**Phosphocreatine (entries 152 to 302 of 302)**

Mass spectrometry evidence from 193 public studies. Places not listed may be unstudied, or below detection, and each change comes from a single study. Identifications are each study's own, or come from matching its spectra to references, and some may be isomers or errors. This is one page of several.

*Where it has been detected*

* blood CD8+ T cells (Mus musculus): 1 study
* choroid plexus (Mus musculus): 1 study
* peripheral blood mononuclear cells (Mus musculus): 1 study
* cultured kidney cells (Mus musculus): 1 study
* fetal brain (Mus musculus): 1 study
* fetal heart (Mus musculus): 1 study
* fetal liver (Mus musculus): 1 study
* placenta (Mus musculus): 1 study
* HY19636 cells (Mus musculus): 1 study
* erythroid progenitor cells (Mus musculus): 1 study
* cecum (Mus musculus): 1 study
* small intestine (Mus musculus): 1 study
* CAR-T cells (Mus musculus): 1 study
* CD8 CAR-T cells (Mus musculus): 1 study
* bladder (Mus musculus): 1 study
* thymus (Mus musculus): 1 study
* tongue (Mus musculus): 1 study
* microglia (Mus musculus): 1 study
* bronchoalveolar lavage fluid (Mus musculus): 1 study
* bone marrow-derived macrophages (Mus musculus with Escherichia coli): 1 study
* extensor digitorum longus muscle (Mus musculus): 1 study
* soleus muscle (Mus musculus): 1 study
* brown adipose tissue (Mus musculus): 1 study
* MPNST cell lines (Mus musculus): 1 study
* HY15549 cells (Mus musculus): 1 study
* astrocytes (Mus musculus): 1 study
* small cell lung cancer cells (Mus musculus): 1 study
* T cells (Mus musculus): 1 study
* cortex (Mus musculus): 1 study
* hippocampus (Mus musculus): 1 study
* skeletal muscle (Oryctolagus cuniculus): 1 study
* leaf (Oryza sativa): 1 study
* retina (Rattus norvegicus): 1 study
* hippocampus (Rattus norvegicus): 1 study
* gastrocnemius muscle (Rattus norvegicus): 1 study
* heart (Rattus norvegicus): 1 study
* kidney (Rattus norvegicus): 1 study
* lung (Rattus norvegicus): 1 study
* brown adipose tissue (Rattus norvegicus): 1 study
* white adipose tissue (Rattus norvegicus): 1 study
* cerebral cortex (Rattus norvegicus): 1 study
* right atrium (Rattus norvegicus): 1 study
* blood plasma (Rattus norvegicus): 1 study
* INS-1 832/13 cells (Rattus norvegicus): 1 study
* adult female worms (Schistosoma mansoni): 1 study
* tadpole (Xenopus tropicalis): 1 study

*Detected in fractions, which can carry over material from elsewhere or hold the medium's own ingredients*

* cardiac fibroblasts, culture medium (Homo sapiens): 1 study
* culture medium (Homo sapiens): 1 study
* mesenchymal stem cells, cytosol (Mus musculus): 1 study
* mesenchymal stem cells, mitochondria (Mus musculus): 1 study

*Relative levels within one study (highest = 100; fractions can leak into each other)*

* Homo sapiens: HK-2 cells 100, 786-M1A cells 1, 786-O cells 1, 786-M2A cells 1

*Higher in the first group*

* ranolazine vs no ranolazine in vemurafenib-resistant cells [human A375 melanoma cells]: 3.1× (n=4)
* 10 Gy irradiation vs not irradiated, iron-loaded [blood plasma of mice]: 1.9× (n=5)
* 11 Gy irradiation vs not irradiated, iron-loaded [blood plasma of mice]: 1.8× (n=5)
* IL-4 (20 ng/ml, 16 h) vs untreated, in wild-type [bone marrow-derived macrophages from C57BL/6J mice]: 2.7× (n=4)
* ampicillin vs vehicle, both with mock gavage [cecum tissue of 8-week-old female C57BL/6J mice]: 9.1× (n=5)
* 10 mg/kg ZL006 vs vehicle, in the post-stroke depression model [brain cortex of rats]: 3.6× (n=6)
* day 18 of induction therapy (including pegylated asparaginase) vs diagnosis before treatment [cerebrospinal fluid of pediatric acute lymphoblastic leukemia patients]: 1.7× (n=57)
* Ift88 knockout vs Ift88 rescue [mouse Ift88-null kidney cells]: 9.5× (n=6)
* continuous isoflurane anesthesia vs cervical dislocation [epididymal white adipose tissue of adult male C57BL/6J mice]: 1.7× (n=8)
* pentobarbital anesthesia vs cervical dislocation [epididymal white adipose tissue of adult male C57BL/6J mice]: 2× (n=8)
* continuous isoflurane anesthesia vs cervical dislocation [heart of adult male C57BL/6J mice]: 7.6× (n=8)
* ketamine anesthesia vs cervical dislocation [heart of adult male C57BL/6J mice]: 1.8× (n=8)
* pentobarbital anesthesia vs cervical dislocation [heart of adult male C57BL/6J mice]: 5.8× (n=8)
* CHCHD10 S59L/+ knock-in vs wild type [heart of symptomatic mice]: 2.4× (n=12)
* SLU-PP-915 vs vehicle, both after transverse aortic constriction [heart tissue of mice]: 5.6× (n=5)
* SNAT2 knockout (no doxycycline) vs SNAT2 re-expressed (doxycycline) [mouse HY15549 iSNAT2 KPC pancreatic cancer cells (endogenous Slc38a2 deleted, dox-inducible human SLC38A2)]: 3.3× (n=5)
* DON vs untreated [HY19636 mouse pancreatic ductal adenocarcinoma cells]: 1.8× (n=3)
* DRP-104 vs untreated [HY19636 mouse pancreatic ductal adenocarcinoma cells]: 1.7× (n=3)
* Fragile X syndrome vs CRISPR-corrected isogenic control [iPSC-derived forebrain excitatory neurons differentiated in culture for 4 weeks]: 6.3× (n=5)
* 100 nM folic acid vs 2,000 nM folic acid (6 days) [human K562 cells cultured in RPMI]: 3.4× (n=4)
* SHIN1 (1.25 uM, 48 h) vs vehicle, both in 2000 nM folic acid [human K562 cells]: 1.7× (n=3)
* 100 nM folic acid for 4 days vs 2,000 nM folic acid [human K562 cells]: 2.4× (n=4)
* 100 nM folic acid for 8 days vs 2,000 nM folic acid [human K562 cells]: 3.7× (n=3)
* 100 nM vs 2000 nM folic acid for 6 days, both with vehicle [human K562 cells]: 2.6× (n=4)
* GF109203X (5 µM, 6 days) vs vehicle, both in 2000 nM folic acid [human K562 cells]: 2.2× (n=4)
* GF109203X (5 µM, 6 days) vs vehicle, both in 100 nM folic acid [human K562 cells]: 2.1× (n=4)
* prenatal rapamycin vs vehicle in Tsc1 knockout [kidneys of newborn (P0) mice]: 3.4× (n=5)
* Hira guide RNA sg1Hira vs Cas9 only, in Fh1 knockout cells [Fh1 floxed mouse kidney epithelial cells expressing Cas9]: 1.7× (n=3)
* continuous isoflurane anesthesia vs cervical dislocation [liver of adult male C57BL/6J mice]: 1.9× (n=8)
* pentobarbital anesthesia vs cervical dislocation [liver of adult male C57BL/6J mice]: 2.1× (n=8)
* high-fat diet with 1.5% BHA vs high-fat diet alone [liver of adult male and female C57BL/6J mice]: 1.7× (n=14)
* ozone vs air, both on control water [lung tissue of adult male C57BL/6J mice]: 2.8× (n=8)
* ischemic acute kidney injury (24 h) vs sham surgery (24 h) [lung of adult male C57BL/6 mice]: 2.2× (n=10)
* ischemic acute kidney injury (7 days) vs sham surgery (7 days) [lung of adult male C57BL/6 mice]: 1.6× (n=6)
* hyperoxia (>95% O2) vs room air, saline-treated [lungs of adult female C3H/HeN mice]: quantified only in C3H F saline O2 (n=3)
* p38 gamma knockdown vs scrambled control [human MDA-MB-231 breast cancer cells]: 2.3× (n=10)
* 100 nM OT82 vs untreated [human MDS-L myelodysplastic syndrome cells]: 4.1× (n=4)
* 8 Gy irradiation vs not irradiated, after saline infusion [red blood cells of mice]: 1.5× (n=4)
* 9 Gy irradiation vs not irradiated, after saline infusion [red blood cells of mice]: 1.5× (n=4)
* 11 Gy irradiation vs not irradiated, after saline infusion [red blood cells of mice]: 1.8× (n=4)
* BCS plus copper chloride vs BCS alone [human REH leukemia cells]: 1.8× (n=3)
* 25 min ischemia with 30 min reperfusion vs non-ischemic control [right atrial tissue of ex vivo Langendorff-perfused rat hearts]: 12× (n=3)
* continuous isoflurane anesthesia vs cervical dislocation [gastrocnemius skeletal muscle of adult male C57BL/6J mice]: 1.6× (n=8)
* ketamine anesthesia vs cervical dislocation [gastrocnemius skeletal muscle of adult male C57BL/6J mice]: 1.7× (n=8)
* pentobarbital anesthesia vs cervical dislocation [gastrocnemius skeletal muscle of adult male C57BL/6J mice]: 1.7× (n=8)
* 7 Gy irradiation vs not irradiated, both iron-infused [spleen of mice]: 6.6× (n=5)
* radiation plus nanoparticle therapy vs radiation alone [Gr1-positive tumor-associated myeloid cells isolated by magnetic beads from brain tumors of glioma-bearing mice]: 3.9× (n=3)

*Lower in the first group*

* 786-M1A ccRCC cells vs HK2 renal epithelial cells [human 786-M1A clear cell renal carcinoma metastatic cells cultured in Plasmax with 2.5% FBS vs human HK2 renal proximal tubule epithelial cells cultured in Plasmax with 2.5% FBS]: 120× (n=12)
* 786-M2A ccRCC cells vs HK2 renal epithelial cells [human 786-M2A clear cell renal carcinoma metastatic cells cultured in Plasmax with 2.5% FBS vs human HK2 renal proximal tubule epithelial cells cultured in Plasmax with 2.5% FBS]: 580× (n=12)
* 786-O ccRCC cells vs HK2 renal epithelial cells [human 786-O clear cell renal carcinoma cells cultured in Plasmax with 2.5% FBS vs human HK2 renal proximal tubule epithelial cells cultured in Plasmax with 2.5% FBS]: 200× (n=12)
* vemurafenib-resistant vs parental [human A375 melanoma cells]: 13× (n=4)
* carbon dioxide euthanasia vs cervical dislocation [serum of adult male C57BL/6J mice]: 4.6× (n=7)
* isoflurane overdose vs cervical dislocation [serum of adult male C57BL/6J mice]: 3.9× (n=7)
* LPS priming and ATP stimulation vs untreated [bone marrow-derived macrophages from mice, cultured with L929-conditioned medium]: 13× (n=4)
* killed Citrobacter rodentium (4 h) vs untreated [bone marrow-derived macrophages from mice]: 3× (n=4)
* killed Pseudomonas aeruginosa (4 h) vs untreated [bone marrow-derived macrophages from mice]: 4.8× (n=4)
* 1 uM Fasnall vs untreated [human BT-474 breast cancer cells (intracellular metabolites)]: 1.7× (n=3)
* 5 uM Fasnall vs untreated [human BT-474 breast cancer cells (intracellular metabolites)]: 4.4× (n=3)
* 40 uM Fasnall vs untreated [human BT-474 breast cancer cells (intracellular metabolites)]: 46× (n=3)
* 40 uM Fasnall plus 5 mM dimethylmalonate vs 40 uM Fasnall alone [human BT-474 breast cancer cells (intracellular metabolites)]: 2.4× (n=3)
* G6pd knockout vs G6pd control [activated splenic naive CD8+ T cells from male C57BL/6J mice, cultured with anti-CD3, anti-CD28 and IL-2 for 24 h]: 31× (n=3)
* embryonic (E14.5) CSF vs adult female CSF, both fresh [fresh cerebrospinal fluid of CD-1 mice vs fresh cerebrospinal fluid of adult CD-1 mice]: 18× (n=4)
* embryonic (E14.5) CSF vs adult male CSF, both fresh [fresh cerebrospinal fluid of CD-1 mice vs fresh cerebrospinal fluid of adult CD-1 mice]: 13× (n=4)
* embryonic (E14.5) CSF vs adult female CSF, both frozen [frozen cerebrospinal fluid of CD-1 mice vs frozen cerebrospinal fluid of adult CD-1 mice]: 19× (n=4)
* embryonic (E14.5) CSF vs adult male CSF, both frozen [frozen cerebrospinal fluid of CD-1 mice vs frozen cerebrospinal fluid of adult CD-1 mice]: 23× (n=4)
* spent medium after 24 h with cells vs unspent medium, in TIFM [Tumor Interstitial Fluid Medium (TIFM) for culturing mouse pancreatic ductal adenocarcinoma cells]: 1.7× (n=6)
* SHIN1 (48 h) vs vehicle [lineage-depleted erythroid progenitor cells from E14.5 mouse fetal liver, expanded in culture]: 2.7× (n=3)
* Fh1 knockout vs Fh1fl/fl, both with non-targeting siRNA [mouse Fh1-/- kidney-derived cell clones CL1 and CL19 vs mouse Fh1fl/fl kidney-derived cells]: 1.8× (n=5)
* CKi (8 h) vs untreated [cultured human glioblastoma cells]: 2.7× (n=3)
* MGB30 (24 h) vs untreated [human HCT-116 colorectal cancer cells]: 2.1× (n=4)
* hypoxia (2% O2) vs normoxia (21% O2) [human HCT-116 colorectal cancer cells, aqueous-phase metabolite extract]: 2.2× (n=10)
* anoxia (0.1% O2) vs normoxia (21% O2) [human HCT-116 colorectal cancer cells, aqueous-phase metabolite extract]: 2.1× (n=10)
* 9 Gy irradiation vs no irradiation, both iron-infused [heart of adult mice]: 170× (n=5)
* 10 Gy irradiation vs no irradiation, both iron-infused [heart of adult mice]: 170× (n=5)
* 11 Gy irradiation vs no irradiation, both iron-infused [heart of adult mice]: 53× (n=5)
* TB-peptide after LPS vs LPS alone (3 mg/kg LPS, 18 h) [hearts of young adult (10-week-old) male C57BL/6J mice]: 1.8× (n=6)
* 10 mM N-methyl-arginine vs PBS vehicle, in sgTomato control cells [human HEK293 cells grown in DMEM with 10% dialyzed FBS]: 1.5× (n=3)
* 20 mM N-methyl-arginine vs PBS vehicle, in sgTomato control cells [human HEK293 cells grown in DMEM with 10% dialyzed FBS]: 1.7× (n=3)
* 10 mM N-methyl-arginine vs PBS vehicle, in ALDH7A1 knockout cells [human HEK293 cells grown in DMEM with 10% dialyzed FBS]: 1.6× (n=3)
* 20 mM N-methyl-arginine vs PBS vehicle, in ALDH7A1 knockout cells [human HEK293 cells grown in DMEM with 10% dialyzed FBS]: 1.9× (n=3)
* DCVC (12 h) vs untreated [human HTR-8/SVneo trophoblast cells]: 1.8× (n=5)
* Dars2 knockout vs control, both Dars2 fl/fl mice given tamoxifen [intestinal epithelial cells from the proximal small intestine of adult Dars2 fl/fl mice]: 8× (n=8)
* warm ischaemia (10-60 min) after resection vs intraoperative in vivo sampling [human adjacent normal kidney tissue from patients with clear cell renal cell carcinoma]: 4.8× (n=5)
* Fh1 knockout vs Fh1 floxed, both with Cas9 only [Fh1 floxed mouse kidney epithelial cells expressing Cas9]: 1.8× (n=3)
* Fh1 knockout vs Fh1 floxed, both with Cas9 only [Fh1 floxed mouse kidney epithelial cells expressing Cas9]: 13× (n=3)
* olaparib-resistant (T320) vs drug-naive parental, both off drug [human Kuramochi ovarian cancer cells adapted to 320 uM olaparib vs human Kuramochi ovarian cancer cells, drug-naive parental]: 2.7× (n=3)
* high-fat diet vs normal chow diet [liver of adult male and female C57BL/6J mice]: 2.9× (n=39)
* BCS vs vehicle [human MOLT16 leukemia cells]: 1.6× (n=3)
* antimicrobials vs untreated control [skeletal muscle of adult zebrafish]: 1.7× (n=9)
* MITOx30 (25 µM, 12 h) vs vehicle [human NCI/ADR-RES cancer cells]: 4.2× (n=4)
* Tug1 knockdown vs pLKO control [differentiated mouse podocyte cell line cells]: 2.3× (n=3)
* BCS vs vehicle [human REH leukemia cells]: 1.7× (n=3)
* BCS with CuCl2 rescue vs BCS alone [human SEM leukemia cells]: 1.7× (n=3)
* AOX overexpression vs RFP, both treated with 50 uM BCS [human SEM leukemia cells overexpressing AOX vs human SEM leukemia cells expressing RFP]: 1.6× (n=3)
* pyruvate and uridine supplementation vs none, both with 50 uM BCS [human SEM leukemia cells]: 1.6× (n=3)
* pyruvate and uridine vs vehicle [human SEM leukemia cells]: 1.5× (n=3)
* ASCL1-high neuroendocrine floaters vs ASCL1-low non-neuroendocrine stickers [small cell lung cancer cells derived from Rb1/Trp53 floxed (RP) mouse tumours]: 2.2× (n=10)
* HbbTh3/+ beta-thalassemia model vs wild type [spleen of aged C57BL/6 mice]: 30× (n=9)

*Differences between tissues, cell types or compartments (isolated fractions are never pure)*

* liver vs pancreas cancer cell lines [Homo sapiens]: 3.8× lower (n=25)
* tumor interstitial fluid vs plasma [Mus musculus]: 9.9× higher (n=14)